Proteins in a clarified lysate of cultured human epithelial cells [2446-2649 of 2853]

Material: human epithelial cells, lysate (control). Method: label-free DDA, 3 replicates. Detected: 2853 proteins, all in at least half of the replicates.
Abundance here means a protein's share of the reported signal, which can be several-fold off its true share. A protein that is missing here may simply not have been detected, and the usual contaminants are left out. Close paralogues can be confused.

2446. EFL1 (Elongation factor-like GTPase 1)	36 ppm, detected in 2 of 3
2447. RABGGTA (Geranylgeranyl transferase type-2 subunit alpha)	36 ppm
2448. HTRA2 (Serine protease HTRA2, mitochondrial)	36 ppm
2449. MLF2 (Myeloid leukemia factor 2)	36 ppm
2450. TYMP (Thymidine phosphorylase)	36 ppm
2451. CCDC47 (PAT complex subunit CCDC47)	36 ppm
2452. RAB3GAP2 (Rab3 GTPase-activating protein non-catalytic subunit)	36 ppm
2453. APOBEC3C (DNA dC->dU-editing enzyme APOBEC-3C)	36 ppm
2454. DYNC1LI1 (Cytoplasmic dynein 1 light intermediate chain 1)	36 ppm
2455. IRAK1 (Interleukin-1 receptor-associated kinase 1)	36 ppm
2456. ALAD (Delta-aminolevulinic acid dehydratase)	36 ppm
2457. EMC2 (ER membrane protein complex subunit 2)	36 ppm
2458. CNOT10 (CCR4-NOT transcription complex subunit 10)	36 ppm
2459. SENP3 (Sentrin-specific protease 3)	36 ppm
2460. RAB27A (Ras-related protein Rab-27A)	36 ppm
2461. C9orf78 (Splicing factor C9orf78)	36 ppm, detected in 2 of 3
2462. RTCA (RNA 3'-terminal phosphate cyclase)	36 ppm
2463. TRMT5 (tRNA (guanine(37)-N(1))-methyltransferase)	35 ppm
2464. NUP37 (Nucleoporin Nup37)	35 ppm
2465. DCTN4 (Dynactin subunit 4)	35 ppm
2466. TM9SF2 (Transmembrane 9 superfamily member 2)	35 ppm
2467. CLASP1 (CLIP-associating protein 1)	35 ppm, detected in 2 of 3
2468. DCP1A (mRNA-decapping enzyme 1A)	35 ppm, detected in 2 of 3
2469. VMA22 (Vacuolar ATPase assembly protein VMA22)	35 ppm, detected in 2 of 3
2470. PRIM1 (DNA primase small subunit)	35 ppm
2471. SHTN1 (Shootin-1)	35 ppm
2472. SNX6 (Sorting nexin-6)	35 ppm, detected in 2 of 3
2473. IK (Protein Red)	35 ppm
2474. KDM2A (Lysine-specific demethylase 2A)	35 ppm
2475. USP11 (Ubiquitin carboxyl-terminal hydrolase 11)	35 ppm, detected in 2 of 3
2476. PSME4 (Proteasome activator complex subunit 4)	35 ppm, detected in 2 of 3
2477. ZNF326 (DBIRD complex subunit ZNF326)	35 ppm
2478. EIF2B5 (Translation initiation factor eIF2B subunit epsilon)	35 ppm
2479. DUSP23 (Dual specificity protein phosphatase 23)	35 ppm
2480. ABR (Active breakpoint cluster region-related protein)	35 ppm
2481. PPFIA1 (Liprin-alpha-1)	35 ppm
2482. EXOSC9 (Exosome complex component RRP45)	35 ppm, detected in 2 of 3
2483. GOLGA2 (Golgin subfamily A member 2)	34 ppm
2484. MACF1 (Microtubule-actin cross-linking factor 1, isoforms 1/2/3/4/5)	34 ppm
2485. RPRD1B (Regulation of nuclear pre-mRNA domain-containing protein 1B)	34 ppm, detected in 2 of 3
2486. TPMT (Thiopurine S-methyltransferase)	34 ppm
2487. SMARCE1 (SWI/SNF-related matrix-associated actin-dependent regulator of chromatin subfamily E member 1)	34 ppm, detected in 2 of 3
2488. MKRN2 (E3 ubiquitin-protein ligase makorin-2)	34 ppm
2489. CTPS2 (CTP synthase 2)	34 ppm
2490. B3GAT3 (Galactosylgalactosylxylosylprotein 3-beta-glucuronosyltransferase 3)	34 ppm
2491. SERPINB2 (Plasminogen activator inhibitor 2)	34 ppm
2492. HGS (Hepatocyte growth factor-regulated tyrosine kinase substrate)	34 ppm
2493. ARHGEF2 (Rho guanine nucleotide exchange factor 2)	34 ppm
2494. NFS1 (Cysteine desulfurase)	34 ppm
2495. IDI1 (Isopentenyl-diphosphate Delta-isomerase 1)	34 ppm, detected in 2 of 3
2496. LIG3 (DNA ligase 3)	33 ppm
2497. MAIP1 (m-AAA protease-interacting protein 1, mitochondrial)	33 ppm, detected in 2 of 3
2498. EIF4E2 (Eukaryotic translation initiation factor 4E type 2)	33 ppm, detected in 2 of 3
2499. TRMT61A (tRNA (adenine(58)-N(1))-methyltransferase catalytic subunit TRMT61A)	33 ppm
2500. PROCR (Endothelial protein C receptor)	33 ppm
2501. PRKAA1 (5'-AMP-activated protein kinase catalytic subunit alpha-1)	33 ppm
2502. TP53BP1 (TP53-binding protein 1)	33 ppm
2503. TAF9B (Transcription initiation factor TFIID subunit 9B)	33 ppm
2504. NOL9 (Polynucleotide 5'-hydroxyl-kinase NOL9)	33 ppm, detected in 2 of 3
2505. PPP4R1 (Serine/threonine-protein phosphatase 4 regulatory subunit 1)	33 ppm
2506. MAOA (Amine oxidase [flavin-containing] A)	33 ppm
2507. RBM17 (Splicing factor 45)	33 ppm
2508. CD109 (CD109 antigen)	33 ppm, detected in 2 of 3
2509. YTHDF3 (YTH domain-containing family protein 3)	33 ppm, detected in 2 of 3
2510. ADAM9 (Disintegrin and metalloproteinase domain-containing protein 9)	33 ppm
2511. ERVK3-1 (Endogenous retrovirus group K3 member 1)	33 ppm, detected in 2 of 3
2512. ERLIN1 (Erlin-1)	33 ppm
2513. SFXN4 (Sideroflexin-4)	33 ppm
2514. PALS2 (Protein PALS2)	32 ppm
2515. ZNF598 (E3 ubiquitin-protein ligase ZNF598)	32 ppm
2516. COL12A1 (Collagen alpha-1(XII) chain)	32 ppm, detected in 2 of 3
2517. TFPI2 (Tissue factor pathway inhibitor 2)	32 ppm
2518. AK6 (Adenylate kinase isoenzyme 6)	32 ppm
2519. ALDH3B1 (Aldehyde dehydrogenase family 3 member B1)	32 ppm
2520. MYO18A (Unconventional myosin-XVIIIa)	32 ppm
2521. TACC3 (Transforming acidic coiled-coil-containing protein 3)	32 ppm
2522. YME1L1 (ATP-dependent zinc metalloprotease YME1L1)	32 ppm
2523. MRPL43 (Large ribosomal subunit protein mL43)	32 ppm, detected in 2 of 3
2524. KIF15 (Kinesin-like protein KIF15)	32 ppm
2525. WWTR1 (WW domain-containing transcription regulator protein 1)	32 ppm
2526. SBNO1 (Protein strawberry notch homolog 1)	32 ppm, detected in 2 of 3
2527. SMAP (Small acidic protein)	32 ppm, detected in 2 of 3
2528. KIFC1 (Kinesin-like protein KIFC1)	32 ppm
2529. MRPL13 (Large ribosomal subunit protein uL13m)	32 ppm, detected in 2 of 3
2530. PPP1R12C (Protein phosphatase 1 regulatory subunit 12C)	32 ppm
2531. RNMT (mRNA cap guanine-N(7) methyltransferase)	32 ppm
2532. TSG101 (Tumor susceptibility gene 101 protein)	31 ppm
2533. GRWD1 (Glutamate-rich WD repeat-containing protein 1)	31 ppm, detected in 2 of 3
2534. CSTF3 (Cleavage stimulation factor subunit 3)	31 ppm, detected in 2 of 3
2535. OGT (UDP-N-acetylglucosamine--peptide N-acetylglucosaminyltransferase 110 kDa subunit)	31 ppm
2536. TLE3 (Transducin-like enhancer protein 3)	31 ppm, detected in 2 of 3
2537. ARPIN (Arpin)	31 ppm, detected in 2 of 3
2538. MAGT1 (Dolichyl-diphosphooligosaccharide--protein glycosyltransferase subunit MAGT1)	31 ppm
2539. ARHGAP4 (Rho GTPase-activating protein 4)	31 ppm
2540. ACSF3 (Malonate--CoA ligase ACSF3, mitochondrial)	31 ppm
2541. ZSCAN18 (Zinc finger and SCAN domain-containing protein 18)	31 ppm
2542. ACAD9 (Complex I assembly factor ACAD9, mitochondrial)	31 ppm, detected in 2 of 3
2543. KIF2A (Kinesin-like protein KIF2A)	31 ppm
2544. BACC1 (BPTF-associated chromatin complex component 1)	31 ppm, detected in 2 of 3
2545. FASTKD2 (FAST kinase domain-containing protein 2, mitochondrial)	31 ppm, detected in 2 of 3
2546. SREK1 (Splicing regulatory glutamine/lysine-rich protein 1)	31 ppm, detected in 2 of 3
2547. GNB4 (Guanine nucleotide-binding protein subunit beta-4)	31 ppm, detected in 2 of 3
2548. EIF2B3 (Translation initiation factor eIF2B subunit gamma)	31 ppm
2549. PDF (Peptide deformylase, mitochondrial)	31 ppm, detected in 2 of 3
2550. ENDOG (Endonuclease G, mitochondrial)	31 ppm
2551. ANKRD28 (Serine/threonine-protein phosphatase 6 regulatory ankyrin repeat subunit A)	31 ppm
2552. GNB1L (Guanine nucleotide-binding protein subunit beta-like protein 1)	31 ppm
2553. ANKFY1 (Rabankyrin-5)	31 ppm
2554. C12orf57 (Protein C10)	30 ppm, detected in 2 of 3
2555. MRPL38 (Large ribosomal subunit protein mL38)	30 ppm
2556. MRPL14 (Large ribosomal subunit protein uL14m)	30 ppm
2557. ASPH (Aspartyl/asparaginyl beta-hydroxylase)	30 ppm
2558. MRPL28 (Large ribosomal subunit protein bL28m)	30 ppm, detected in 2 of 3
2559. LCLAT1 (Lysocardiolipin acyltransferase 1)	30 ppm
2560. SMARCB1 (SWI/SNF-related matrix-associated actin-dependent regulator of chromatin subfamily B member 1)	30 ppm, detected in 2 of 3
2561. ALDH4A1 (Delta-1-pyrroline-5-carboxylate dehydrogenase, mitochondrial)	30 ppm
2562. ISY1 (Pre-mRNA-splicing factor ISY1 homolog)	30 ppm, detected in 2 of 3
2563. ASCC3 (Activating signal cointegrator 1 complex subunit 3)	30 ppm
2564. FLYWCH2 (FLYWCH family member 2)	30 ppm
2565. RNF20 (E3 ubiquitin-protein ligase BRE1A)	30 ppm
2566. AP3S1 (AP-3 complex subunit sigma-1)	30 ppm, detected in 2 of 3
2567. USP19 (Ubiquitin carboxyl-terminal hydrolase 19)	29 ppm
2568. NELFA (Negative elongation factor A)	29 ppm
2569. ITGA6 (Integrin alpha-6)	29 ppm
2570. GPATCH4 (G patch domain-containing protein 4)	29 ppm
2571. POLR1A (DNA-directed RNA polymerase I subunit RPA1)	29 ppm
2572. PYCR3 (Pyrroline-5-carboxylate reductase 3)	29 ppm
2573. PRP4K (Serine/threonine-protein kinase PRP4 homolog)	29 ppm
2574. CCDC22 (Coiled-coil domain-containing protein 22)	29 ppm, detected in 2 of 3
2575. EXOC7 (Exocyst complex component 7)	29 ppm
2576. NDUFA10 (NADH dehydrogenase [ubiquinone] 1 alpha subcomplex subunit 10, mitochondrial)	29 ppm, detected in 2 of 3
2577. VPS18 (Vacuolar protein sorting-associated protein 18 homolog)	29 ppm
2578. COQ9 (Ubiquinone biosynthesis protein COQ9, mitochondrial)	29 ppm
2579. RTF2 (Replication termination factor 2)	29 ppm, detected in 2 of 3
2580. TXNRD2 (Thioredoxin reductase 2, mitochondrial)	29 ppm
2581. RAB11FIP1 (Rab11 family-interacting protein 1)	29 ppm
2582. AGO2 (Protein argonaute-2)	29 ppm
2583. STRN4 (Striatin-4)	29 ppm, detected in 2 of 3
2584. WASH3P/WASH2P/WASH6P/… (Putative WAS protein family homolog 3)	29 ppm, detected in 2 of 3
2585. HELZ2 (3'-5' exoribonuclease HELZ2)	29 ppm
2586. RANGRF (Ran guanine nucleotide release factor)	29 ppm, detected in 2 of 3
2587. AARS2 (Alanine--tRNA ligase, mitochondrial)	29 ppm, detected in 2 of 3
2588. AKAP12 (A-kinase anchor protein 12)	29 ppm
2589. GCLM (Glutamate--cysteine ligase regulatory subunit)	29 ppm, detected in 2 of 3
2590. PGM2L1 (Glucose 1,6-bisphosphate synthase)	29 ppm
2591. TMX4 (Thioredoxin-related transmembrane protein 4)	29 ppm
2592. CDK9 (Cyclin-dependent kinase 9)	29 ppm
2593. FAF1 (FAS-associated factor 1)	29 ppm, detected in 2 of 3
2594. PIGK (GPI-anchor transamidase)	28 ppm, detected in 2 of 3
2595. GOLGA3 (Golgin subfamily A member 3)	28 ppm
2596. DBN1 (Drebrin)	28 ppm, detected in 2 of 3
2597. DHX37 (Probable ATP-dependent RNA helicase DHX37)	28 ppm
2598. STXBP3 (Syntaxin-binding protein 3)	28 ppm
2599. RPF2 (Ribosome production factor 2 homolog)	28 ppm
2600. GTF3C5 (General transcription factor 3C polypeptide 5)	28 ppm
2601. RBM15 (RNA-binding protein 15)	28 ppm, detected in 2 of 3
2602. LARP7 (La-related protein 7)	28 ppm, detected in 2 of 3
2603. DDI2 (Protein DDI1 homolog 2)	28 ppm, detected in 2 of 3
2604. GSDMD (Gasdermin-D)	28 ppm
2605. MOV10 (Helicase MOV-10)	28 ppm
2606. TTC27 (Tetratricopeptide repeat protein 27)	28 ppm
2607. VPS51 (Vacuolar protein sorting-associated protein 51 homolog)	28 ppm, detected in 2 of 3
2608. GTF3C3 (General transcription factor 3C polypeptide 3)	28 ppm
2609. ARFGAP2 (ADP-ribosylation factor GTPase-activating protein 2)	27 ppm
2610. TK1 (Thymidine kinase, cytosolic)	27 ppm
2611. HEATR6 (HEAT repeat-containing protein 6)	27 ppm
2612. TMED4 (Transmembrane emp24 domain-containing protein 4)	27 ppm, detected in 2 of 3
2613. DHCR24 (Delta(24)-sterol reductase)	27 ppm, detected in 2 of 3
2614. TRNT1 (CCA tRNA nucleotidyltransferase 1, mitochondrial)	27 ppm
2615. GIT1 (ARF GTPase-activating protein GIT1)	27 ppm
2616. DCPS (m7GpppX diphosphatase)	27 ppm, detected in 2 of 3
2617. NRP1 (Neuropilin-1)	27 ppm
2618. SRPK1 (SRSF protein kinase 1)	27 ppm, detected in 2 of 3
2619. YARS2 (Tyrosine--tRNA ligase, mitochondrial)	27 ppm
2620. RPUSD2 (Pseudouridylate synthase RPUSD2)	27 ppm
2621. CNOT7 (CCR4-NOT transcription complex subunit 7)	27 ppm, detected in 2 of 3
2622. RRP8 (Ribosomal RNA-processing protein 8)	27 ppm, detected in 2 of 3
2623. JMJD6 (Bifunctional arginine demethylase and lysyl-hydroxylase JMJD6)	26 ppm
2624. TMX2 (Thioredoxin-related transmembrane protein 2)	26 ppm
2625. H0YC42 (Tumor protein D52)	26 ppm
2626. SNX17 (Sorting nexin-17)	26 ppm
2627. PIP4K2A/PIP4K2B (Phosphatidylinositol 5-phosphate 4-kinase type-2 alpha)	26 ppm
2628. RAB21 (Ras-related protein Rab-21)	26 ppm, detected in 2 of 3
2629. FKBP10 (Peptidyl-prolyl cis-trans isomerase FKBP10)	26 ppm
2630. AARSD1 (Alanyl-tRNA editing protein Aarsd1)	26 ppm
2631. PHLDA2 (Pleckstrin homology-like domain family A member 2)	26 ppm, detected in 2 of 3
2632. ATP2C1 (Calcium-transporting ATPase type 2C member 1)	26 ppm
2633. XPO6 (Exportin-6)	26 ppm, detected in 2 of 3
2634. SS18 (Protein SSXT)	26 ppm
2635. CERT1 (Ceramide transfer protein)	26 ppm
2636. MIPEP (Mitochondrial intermediate peptidase)	26 ppm, detected in 2 of 3
2637. PAM16/CORO7 (Mitochondrial import inner membrane translocase subunit TIM16)	26 ppm
2638. RBM5 (RNA-binding protein 5)	26 ppm
2639. RABEPK (Rab9 effector protein with kelch motifs)	26 ppm, detected in 2 of 3
2640. SCLY (Selenocysteine lyase)	25 ppm, detected in 2 of 3
2641. SKIC8 (Superkiller complex protein 8)	25 ppm, detected in 2 of 3
2642. MCRIP2 (MAPK regulated corepressor interacting protein 2)	25 ppm
2643. USP24 (Ubiquitin carboxyl-terminal hydrolase 24)	25 ppm
2644. GALNS (N-acetylgalactosamine-6-sulfatase)	25 ppm, detected in 2 of 3
2645. LGALSL (Galectin-related protein)	25 ppm, detected in 2 of 3
2646. CASP4 (Caspase-4)	25 ppm, detected in 2 of 3
2647. SUPV3L1 (ATP-dependent RNA helicase SUPV3L1, mitochondrial)	25 ppm
2648. ABI2 (Abl interactor 2)	25 ppm
2649. POLR2C (DNA-directed RNA polymerase II subunit RPB3)	25 ppm, detected in 2 of 3